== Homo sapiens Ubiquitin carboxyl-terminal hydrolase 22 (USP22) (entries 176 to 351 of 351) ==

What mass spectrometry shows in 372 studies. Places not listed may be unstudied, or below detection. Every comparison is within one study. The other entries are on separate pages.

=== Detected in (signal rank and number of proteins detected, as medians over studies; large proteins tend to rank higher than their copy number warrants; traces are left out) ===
kidney tubular epithelial cells | rank 4900 of 9200 (1 study)
Mono-Mac-6 cells | rank 4000 of 6000 (1 study)
SD-1 cells | rank 3900 of 5700 (1 study)
patient-derived tumoroids | rank 4200 of 6600 (1 study)
fibroblasts (Homo sapiens with human cytomegalovirus) | rank 4200 of 6600 (1 study)
PANC-1 cells | rank 4600 of 7800 (3 studies, 4000 to 5100)
OVCAR-8 cells | rank 4100 of 6000 (1 study)
U251 cells | rank 4300 of 6600 (2 studies, 3500 to 5000)
HEL92.1.7 cells | rank 4000 of 5800 (1 study)
MEG-01 cells | rank 4500 of 7400 (1 study)
fibroblasts (Homo sapiens with Human betaherpesvirus 5) | rank 4400 of 6900 (1 study)
HaCaT cells | rank 4900 of 8400 (3 studies, 2000 to 6500)
GAMG cells | rank 4600 of 7400 (1 study)
MM.1S cells | rank 4900 of 8300 (1 study)
WM239A cells | rank 4600 of 7200 (1 study)
umbilical vein endothelial cells | rank 4400 of 6500 (1 study)
A431 cells | rank 4900 of 7900 (1 study)
lentoid bodies | rank 5100 of 8700 (1 study)
HFFF-TERT fibroblasts (Homo sapiens with human cytomegalovirus) | rank 4700 of 7300 (1 study)
midbrain organoids | rank 4400 of 6300 (1 study)
U1 cells (Homo sapiens with Human immunodeficiency virus 1) | rank 4500 of 6400 (1 study)
AML cells | rank 4500 of 6600 (1 study)
A549 cells (Homo sapiens with Influenza A virus) | rank 5200 of 8800 (2 studies, 4900 to 5500)
organotypic epidermis | rank 4600 of 6700 (1 study)
iPSC-derived astrocytes (Homo sapiens with JC polyomavirus) | rank 4900 of 7600 (1 study)
NCI-H929 cells | rank 5200 of 8500 (1 study)
MOLM-13 cells | rank 4900 of 7600 (2 studies, 3900 to 6000)
bone marrow mesenchymal stem cells | rank 4800 of 7100 (1 study)
PC-3 cells | rank 5200 of 8300 (2 studies, 4200 to 6300)
SNU-C5 cells | rank 5100 of 8000 (1 study)
A-498 cells | rank 5000 of 7400 (1 study)
Huh7 cells | rank 5200 of 8200 (3 studies, 3000 to 6200)
iPSC-derived neural cells | rank 5300 of 8300 (1 study)
1BR3-hTERT cells | rank 5000 of 7400 (1 study)
COR-L24 cells | rank 5400 of 8500 (1 study)
KYSE-270 cells | rank 5400 of 8300 (1 study)
MDA-MB-468 cells | rank 6200 of 11000 (1 study)
SNU-C5 cells (Homo sapiens with Escherichia coli) | rank 5700 of 9100 (1 study)
H441 cells | rank 5200 of 7700 (2 studies, 5100 to 5400)
prefrontal cortex | rank 5500 of 8500 (1 study)
22Rv1 cells | rank 5100 of 7300 (1 study)
gastric cancer cell lines | rank 5200 of 7500 (1 study)
cholangiocytes | rank 5200 of 7500 (1 study)
MCF10A cells | rank 5500 of 8400 (2 studies, 4700 to 6300)
mobilized peripheral blood CD34+ cells | rank 5800 of 8300 (1 study)
SK-MEL-28 cells | rank 7000 of 11000 (1 study)

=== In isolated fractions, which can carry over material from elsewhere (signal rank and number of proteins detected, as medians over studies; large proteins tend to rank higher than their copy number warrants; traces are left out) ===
HEK293F cells, cytoplasm | rank 750 of 5700 (1 study)
HEK293F cells, nucleus | rank 800 of 5100 (1 study)
Huh7 cells, cytoplasm | rank 1600 of 5700 (1 study)

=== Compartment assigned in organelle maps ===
nucleus | U2OS cells, NCI-H1568 cells, NCI-H1975 cells, NCI-H2009 cells, Flp-In 293 cells, CFBE41o- cells

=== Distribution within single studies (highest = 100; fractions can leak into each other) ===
HCC1569 cells 100, BT-549 cells 71, HCC1187 cells 68, HCC1954 cells 65, down to HCC70 cells 37
CAL-51 cells 100, MDA-MB-157 cells 88, BT-20 cells 85, SUM149PT cells 71, down to HCC1419 cells 43
HCC2157 cells 100, BT-549 cells 56, MDA-MB-231 cells 50, MDA-MB-468 cells 44, down to SUM185PE cells 34
induced pluripotent stem cells 100, embryoid bodies 85, foreskin fibroblasts 46
RKO cells 100, induced pluripotent stem cells 48, HT-29 cells 28
RS4;11 cells 100, PLB-985 cells 77, EOL-1 cells 74, NB4 cells 73, down to ME-1 cells 25
HEK293T cells 100, Jurkat cells 72, CAL-33 cells 55, SK-N-AS cells 4
HEK293T cells 100, U2OS cells 84, HCT116 cells 55, RPE1 cells 42
SNU-182 cells 100, HuH-1 cells 40, HLF cells 36, Huh7 cells 24, down to SNU-387 cells 3
SK-MEL-2 cells 100, NCI-H1975 cells 86, Jurkat cells 73, SK-MEL-147 cells 68, down to A431 cells 30
SNU-182 cells 100, HuH-1 cells 41, HLF cells 36, Huh7 cells 24, down to SNU-387 cells 3

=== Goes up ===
CR-1-31-B (10 nM, 36 h) vs DMSO — human A375 melanoma cells — 1.8-fold (n=4)
EBV infection (2 days) vs uninfected — primary B cells isolated from human peripheral blood and cultured — 1.4-fold (n=3)
EBV infection (4 days) vs uninfected — primary B cells isolated from human peripheral blood and cultured — 1.6-fold (n=3)
EBV infection (7 days) vs uninfected — primary B cells isolated from human peripheral blood and cultured — 1.4-fold (n=3)
doxycycline-induced EWSR1-FLI1 knockdown vs untreated — human EW-1 Ewing sarcoma cells with doxycycline-inducible EWSR1-FLI1 shRNA — 1.6-fold (n=3)
AAV5 triple transfection (72 h) vs mock transfection — human FreeStyle 293-F (HEK293) suspension cells — 1.6-fold (n=3)
MLN4924 vs DMSO in complete medium — human HEK293T cells — 1.7-fold (n=4)
8 uM Bortezomib (4 h) vs untreated, proliferative cells — human IMR90 lung fibroblasts — 1.5-fold (n=4)
8 uM Bortezomib (4 h) vs untreated, senescent cells — human IMR90 lung fibroblasts — 1.7-fold (n=4)
iPSC 201B7 vs parental dermal fibroblasts — human induced pluripotent stem cells 201B7 vs human dermal fibroblasts HDF1388 in culture — 7.9-fold (n=3)
day 10 of neuronal differentiation vs undifferentiated iPSCs — human KOLF2.1J iPSCs differentiated into neurons in culture — 2.1-fold (n=5)
day 14 of neuronal differentiation vs undifferentiated iPSCs — human KOLF2.1J iPSCs differentiated into neurons in culture — 3.2-fold (n=5)
day 21 of neuronal differentiation vs undifferentiated iPSCs — human KOLF2.1J iPSCs differentiated into neurons in culture — 2.5-fold (n=5)
day 3 vs day 0 of doxycycline-induced NGN3 differentiation — human NGN3-inducible iPSC-derived neurons (NGN3m line) differentiated in culture — 2.4-fold (n=3)
day 5 vs day 0 of doxycycline-induced NGN3 differentiation — human NGN3-inducible iPSC-derived neurons (NGN3m line) differentiated in culture — 1.6-fold (n=3)
erdafitinib-resistant vs parental — human JMSU1 bladder cancer cells — 1.6-fold (n=3)
chronic BRAF-inhibitor resistant vs parental, both DMSO-treated — human K029A melanoma cells — 1.8-fold (n=3)
pitavastatin plus GGPP vs pitavastatin alone, in BRAF-inhibitor resistant cells — human K029A melanoma cells — 1.5-fold (n=3)
PUM2 siRNA vs non-targeting siRNA — human KGN granulosa tumor cells — 1.6-fold (n=3)
large cell neuroendocrine carcinoma vs adenocarcinoma — early-stage non-small cell lung cancer tumours — 1.9-fold (n=10)
differentiated vs undifferentiated, wild type — human SH-SY5Y neuroblastoma cells — 1.7-fold (n=3)
39 °C vs 37 °C in non-silencing control cells — human U-2 OS osteosarcoma cells — 1.6-fold (n=4)

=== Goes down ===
dexamethasone (1 µM, 48 h) vs untreated — human A549 lung adenocarcinoma cells — 2-fold (n=4)
IFN-beta deltaS13 10x vs mock — human A549 lung epithelial cells carrying an ISG15-promoter Renilla reporter (AIR cells) — 1.8-fold (n=3)
SARS-CoV-2 infection (24 h) vs mock — human A549-ACE2 cells — 2.5-fold (n=4)
SARS-CoV-2 infection (24 h) vs uninfected — human A549-ACE2 cells — 1.5-fold (n=2)
cortical organoids (BrainPhys medium) vs undifferentiated iPSCs — 10-week cortical organoids differentiated from human induced pluripotent stem cells vs human induced pluripotent stem cells (UCLiOO017-A-1 line) — 1.8-fold (n=3)
FBL knockdown vs scrambled control, 48 h — cultured human cells — 1.5-fold (n=3)
FBL knockdown vs scrambled control, 96 h — cultured human cells — 1.5-fold (n=3)
embryoid body differentiation vs undifferentiated stem cells — embryoid bodies differentiated from human HS980 embryonic stem cells vs human HS980 embryonic stem cells — 1.4-fold (n=3)
polychromatophilic stage vs late basophilic stage — FACS-sorted erythroid cells from in vitro differentiation of human CD34+ hematopoietic stem and progenitor cells — 1.5-fold (n=4)
doxycycline-induced EWSR1-FLI1 knockdown vs untreated — human EW-7 Ewing sarcoma cells with doxycycline-inducible EWSR1-FLI1 shRNA — 2.1-fold (n=3)
Sendai virus (6 h) vs uninfected — human fibroblast cells — 1.4-fold (n=2)
Sendai virus (8 h) vs uninfected — human fibroblast cells — 1.4-fold (n=2)
YRDC knockdown vs control knockdown, both in high threonine medium — human GSC456 glioblastoma stem cells — 1.3-fold (n=4)
IFNα2a vs untreated, in USP18 knockout — human HAP1 cells — quantified only in KO (n=3)
gefitinib-resistant HCC827/GR vs parental HCC827 — human HCC827 lung adenocarcinoma cells — 1.8-fold (n=3)
MRPS27 knockout vs wild type — human HEK293 cells — 1.6-fold (n=4)
MRPS31 knockout vs wild type — human HEK293 cells — 2-fold (n=4)
BI03058451 (1 µM, 24 h) vs DMSO — human HEK293 cells — 1.7-fold (n=3)
cycloheximide (100 µg/ml, 24 h) vs DMSO — human HEK293 cells — 1.8-fold (n=3)
CC-885 (1 µM, 24 h) vs DMSO — human HEK293 cells — 1.7-fold (n=3)
MARCHF6 knockout vs non-targeting control — human HEK293T cells — 1.5-fold (n=3)
14 days on 3D PDMS scaffolds vs day 0 — CD34-positive hematopoietic stem cells from mobilized peripheral blood of healthy donors, expanded in vitro — 1.8-fold (n=4)
vaccinia virus 8 h vs 18 h mock — human HFFF-TERT fibroblasts — 1.4-fold (n=3)
vaccinia virus 12 h vs 18 h mock — human HFFF-TERT fibroblasts — 1.5-fold (n=3)
vaccinia virus 18 h vs 18 h mock — human HFFF-TERT fibroblasts — 1.7-fold (n=3)
Torin2 (24 h) vs DMSO — human HMC3 microglial cells — 1.6-fold (n=3)
PHD2 and GSTP1 double knockout vs control — human HT29 colorectal cancer cells — 2-fold (n=3)
Zika virus infection vs mock, in empty-vector control cells — human Huh7.5 hepatoma cells transduced with lentivirus — 6.6-fold (n=4)
dengue virus 2 infection vs mock, in empty-vector control cells — human Huh7.5 hepatoma cells transduced with lentivirus — 2.9-fold (n=5)
Inflachromene (5 days) vs untreated — proliferative early-passage human IMR90 lung fibroblasts — 2-fold (n=3)
serum starvation (0.01% FBS, 1 day) vs complete medium — proliferative early-passage human IMR90 lung fibroblasts — 1.7-fold (n=3)
replicative senescence vs proliferative cells — human IMR90 lung fibroblasts — 1.6-fold (n=4)
induced hepatocytes vs iPSCs, both control — induced hepatocytes differentiated from human iPSCs in culture vs human induced pluripotent stem cells — 2.2-fold (n=5)
day 17 of differentiation vs day 0 — human induced pluripotent stem cells differentiated into keratinocytes in culture — 2.2-fold (n=5)
day 11 of differentiation vs day 0 iPSCs — human Ff-I01 iPSCs differentiated into hepatocyte-like cells in 2D culture — 1.6-fold (n=3)
day 13 of differentiation vs day 0 iPSCs — human Ff-I01 iPSCs differentiated into hepatocyte-like cells in 2D culture — 2.2-fold (n=3)
day 17 of differentiation vs day 0 iPSCs — human Ff-I01 iPSCs differentiated into hepatocyte-like cells in 2D culture — 4.5-fold (n=2)
day 21 of differentiation vs day 0 iPSCs — human Ff-I01 iPSCs differentiated into hepatocyte-like cells in 2D culture — 2.8-fold (n=3)
apical-out suspension culture vs Matrigel culture, both in differentiation medium for 6 days — human jejunal enteroids derived from adult stem cells — 3.2-fold (n=4)
pitavastatin (24 h) vs DMSO, in BRAF-inhibitor resistant cells — human K029A melanoma cells — 1.3-fold (n=3)
10 nM R1881 vs ethanol vehicle — human LNCaP cells grown in charcoal-stripped serum medium — 2.4-fold (n=3)
compound T (48 h) vs DMSO — human LNCaP cells — 3.9-fold (n=3)
long-term estrogen-deprived (LTED) cells in their own estrogen-free medium vs parental cells in normal medium — human MCF7 breast cancer cells — 1.6-fold (n=3)
CD44 siRNA knockdown vs control — human MDA-MB-231 breast cancer cells — 1.5-fold (n=3)
palbociclib (7 days) vs DMSO, in serum-containing medium — human MDA-MB-231 breast cancer cells — 2.9-fold (n=2)
palbociclib (7 days) vs DMSO, serum-free medium for the last 24 h — human MDA-MB-231 breast cancer cells — 1.9-fold (n=3)
palbociclib (24 h) vs DMSO — human MM.1S multiple myeloma cells — 1.5-fold (n=2)
YKL-06-102 (24 h) vs DMSO — human MM.1S multiple myeloma cells — 1.5-fold (n=2)
day 120 vs day 40 in hSYN1::dTomato+ neurons — hSYN1::dTomato-positive cells FACS-sorted from telencephalic organoids grown from human H9 dual reporter stem cells — 1.5-fold (n=3)
doxycycline-induced CDS2 knockout vs DMSO vehicle — human OMM2.5 uveal melanoma cells expressing Cas9 with a doxycycline-inducible CDS2 sgRNA — 1.5-fold (n=3)
RMC-7977 (168 h) vs DMSO — human PANC-1 pancreatic cancer cells — 1.8-fold (n=3)
day 59 duct-like organoids vs day 13 pancreatic progenitors — pancreatic cells differentiated in vitro from human embryonic stem cell line HUES8 — 1.4-fold (n=3)
compound T (48 h) vs DMSO — human PC3 cells — 2.5-fold (n=3)
β-boswellic acid (50 µM, 48 h) vs untreated — human PC-3 prostate cancer cells — 1.8-fold (n=3)
diclofenac (6 h) vs untreated — primary human hepatocytes in culture — quantified only in untreated (n=3)
doxycycline-induced EWSR1-FLI1 knockdown vs untreated — human RD-ES Ewing sarcoma cells with doxycycline-inducible EWSR1-FLI1 shRNA — 2-fold (n=3)
palbociclib 6 days vs 2 days — human RPE1 cells arrested in G1 with palbociclib — 1.6-fold (n=3)
palbociclib alone (enlarged) vs palbociclib plus Torin1 for 6 days — human RPE1 cells arrested in G1 with palbociclib — 1.6-fold (n=3)
CTCF degradation by IAA (24 h) vs untreated — human SEM B-cell acute lymphoblastic leukemia cells carrying an auxin-inducible degron on CTCF — 1.3-fold (n=3)
CTCF degradation by IAA (48 h) vs untreated — human SEM B-cell acute lymphoblastic leukemia cells carrying an auxin-inducible degron on CTCF — 1.3-fold (n=3)
differentiation for 10 days vs undifferentiated, wild type — human SH-SY5Y neuroblastoma cells — 2.3-fold (n=3)
CDS2 knockout vs control sgRNA — human SK-MEL-2 melanoma cells — 1.6-fold (n=4)
oxaliplatin vs untreated, both with scramble siRNA — human SW620 colorectal cancer cells — 6.3-fold (n=3)
Nutlin-3a (24 h) vs DMSO, in parental cells — human U2OS osteosarcoma cells — 1.9-fold (n=10)
Nutlin-3a (24 h) vs DMSO, in RFX7 knock-out cells — human U2OS osteosarcoma cells — 1.7-fold (n=10)
aging vs control — human WI-38 fibroblast cells — 2.4-fold

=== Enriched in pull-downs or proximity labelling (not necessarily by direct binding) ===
HA-Ub-PA probe pull-down vs no-probe control — anti-HA pull-downs of lysate from human BT549 breast cancer cells — quantified only in HA-Ub-PA probe (n=2)
HA-Ub-VME probe pull-down vs no-probe control — anti-HA pull-downs of lysate from human BT549 breast cancer cells — quantified only in HA-Ub-VME probe (n=2)
IQGAP3 promoter region 1 DNA pull-down vs control pull-down — biotinylated DNA pull-downs from nuclear extracts of human glioblastoma stem cells — 6.5-fold (n=2)
APEX2-lamin A fusion vs free APEX2 — streptavidin pull-downs of biotinylated proteins from live human HEK293T cells expressing APEX2 constructs — 2.5-fold (n=4)
NUDT5 Y74F-3xFlag pull-down vs untagged control pull-down — anti-FLAG pull-downs from human HEK293T cells — 2.3-fold (n=3, technical repeats)
TurboID-TRIM52 pull-down vs TurboID-EGFP pull-down, both with epoxomicin — streptavidin pull-downs of biotinylated proteins from human RKO cells expressing TurboID-TRIM52 vs streptavidin pull-downs of biotinylated proteins from human RKO cells expressing TurboID-EGFP — 3.9-fold (n=3)
HA-Ub-PA probe pull-down vs no-probe control — anti-HA pull-downs from human SH-SY5Y neuroblastoma cell lysates — quantified only in probe, DMSO (n=2)
YFP-PML pull-down vs wild-type control pull-down, both treated with 1 uM arsenic for 2 h — anti-GFP nanobody pull-downs from nuclear extracts of human U2OS cells — 2.5-fold (n=4)
TurboID-Δ133p53α pull-down vs TurboID alone — streptavidin pull-downs from human U2OS Flp-In T-REx cells expressing TurboID fusions, induced with tetracycline for 24 h — 2.8-fold (n=3)
TurboID-Δ40p53α pull-down vs TurboID alone — streptavidin pull-downs from human U2OS Flp-In T-REx cells expressing TurboID fusions, induced with tetracycline for 24 h — 4.9-fold (n=3)

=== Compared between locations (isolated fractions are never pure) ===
nucleus vs cytosol, resting cells — Homo sapiens CD4+ T cells — 1.9-fold higher (n=3)
fibroblasts vs iPSCs — Homo sapiens — 2.2-fold lower (n=3)
foreskin fibroblasts vs HS980 embryonic stem cells — Homo sapiens — 1.3-fold lower (n=3)
HT-29 cells vs iPSCs — Homo sapiens — 1.6-fold lower (n=3)
hSYN1::dTomato+ neurons vs SOX2::EGFP+ progenitors at day 40 — Homo sapiens — 1.9-fold higher (n=3)
RKO cells vs iPSCs — Homo sapiens — 2.1-fold higher (n=3)

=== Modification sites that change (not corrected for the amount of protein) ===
K166 ubiquitylation (GlyGly on lysine) (Q9UPT9): atrial fibrillation vs sinus rhythm — left atrial appendage tissue of patients undergoing cardiac valve surgery — 1.9-fold higher (n=3)
K59 ubiquitylation (GlyGly on lysine) (Q9UPT9): atrial fibrillation vs sinus rhythm — left atrial appendage tissue of patients undergoing cardiac valve surgery — 1.9-fold higher (n=3)
S237 phosphorylation (Q9UPT9): cisplatin for 24 h vs untreated, V5-CT45 cells — human OVCAR5 ovarian cancer cells — 2-fold lower (n=4)
S237 phosphorylation (Q9UPT9): kinase-dead DYRK1A(K188R)-SFB vs wild-type DYRK1A-SFB overexpression — human RPE-1 retinal pigment epithelial cells — 4-fold higher (n=4)
S237 phosphorylation (Q9UPT9): 10 µM L41 (72 h) vs untreated — human U251 glioblastoma cells — 1.6-fold higher (n=4)
S237 phosphorylation (Q9UPT9): 10 µM ALGERNON (72 h) vs untreated — human U251 glioblastoma cells — 2.3-fold higher (n=4)
S237 phosphorylation (Q9UPT9): DYRK1A knockdown (doxycycline 72 h) vs same cells without doxycycline — human U251 glioblastoma cells carrying doxycycline-inducible shRNA — 2.1-fold higher (n=4)
T147 phosphorylation (Q9UPT9): 30 min anti-IgM stimulation vs unstimulated, both with DMSO solvent — human BL-2 Burkitt lymphoma cells — 2.2-fold higher (n=2)
Y524 phosphotyrosine (Q9UPT9): BTK L528W vs wild-type BTK, both DMSO-treated — human TMD8 lymphoma cells expressing BTK — 1.3-fold higher (n=2)
Y524 phosphotyrosine (Q9UPT9): pirtobrutinib vs DMSO in wild-type BTK cells — human TMD8 lymphoma cells expressing BTK — 1.8-fold higher (n=2)
Y524 phosphotyrosine (Q9UPT9): pirtobrutinib vs DMSO in BTK L528W cells — human TMD8 lymphoma cells expressing BTK — 1.5-fold higher (n=3)